**purN, Phosphoribosylglycinamide formyltransferase, Clostridioides difficile [Q18CW1]**

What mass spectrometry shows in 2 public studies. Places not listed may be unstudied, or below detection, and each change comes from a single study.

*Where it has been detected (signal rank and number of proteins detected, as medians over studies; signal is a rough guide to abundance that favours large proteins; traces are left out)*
- cultured cells (Clostridioides difficile with Agathobacter rectalis) — #280 of 1700 (1 study)
- cultured cells — #590 of 1500 (2 studies, 450 to 740)

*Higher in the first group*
- co-culture with Agathobacter rectalis vs mono-culture [Clostridioides difficile 630 grown anaerobically in mGAM medium]: 3.6× (n=4)